# chdC Coproheme decarboxylase in Staphylococcus aureus

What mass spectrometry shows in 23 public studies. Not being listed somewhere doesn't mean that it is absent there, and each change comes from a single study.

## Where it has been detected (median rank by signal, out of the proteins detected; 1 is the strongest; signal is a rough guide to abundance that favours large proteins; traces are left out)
cultured cells	no. 260 of 1300 (22 studies, middle half 250 to 340)

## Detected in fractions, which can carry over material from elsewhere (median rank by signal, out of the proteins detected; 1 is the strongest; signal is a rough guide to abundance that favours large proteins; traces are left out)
cultured cells, culture medium	no. 400 of 1400 (1 study)

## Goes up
Staphylococcus aureus Newman cells recovered from titanium discs after 24 h | nanopillar surface NW-850-5 vs smooth titanium control surface | 1.6× (n=3)
Staphylococcus aureus NCTC 8325 cultures in stationary growth phase | 3.13 µM I16 vs DMSO, stationary phase | 1.6× (n=3)
Staphylococcus aureus USA300 Lac (JE2) cells | 6 µM L15 (5 h) vs DMSO | 2.1× (n=4)
cells of Staphylococcus aureus USA300 LAC grown in TSB | 16 h vs 3 h of growth | 1.5× (n=4)
secreted proteins from Staphylococcus aureus USA300 LAC cultures grown in TSB | 6 h vs 3 h of growth | 1.6× (n=4)
Staphylococcus aureus JE2 (MRSA) cultures grown on agar | growth on bovine serum vs growth on BHI | 2× (n=5)

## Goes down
Staphylococcus aureus JE2 (MRSA) cultures grown on agar | growth in milk vs growth on BHI | 4.8× (n=5)
Staphylococcus aureus JE2 (MRSA) cultures grown on agar | growth in milk vs growth on bovine serum | 8.6× (n=5)

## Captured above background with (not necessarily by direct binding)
probe-labelled proteins enriched from live Staphylococcus aureus USA300 TnpdxS cells | PL3 probe enrichment vs DMSO, both with Staudinger ligation | 2.4× (n=3)
probe-labelled proteins enriched from live Staphylococcus aureus USA300 TnpdxS cells | PL10 probe enrichment vs DMSO | 130× (n=3)
probe-labelled proteins enriched from live Staphylococcus aureus USA300 TnpdxS cells | PL11 probe enrichment vs DMSO | 19× (n=3)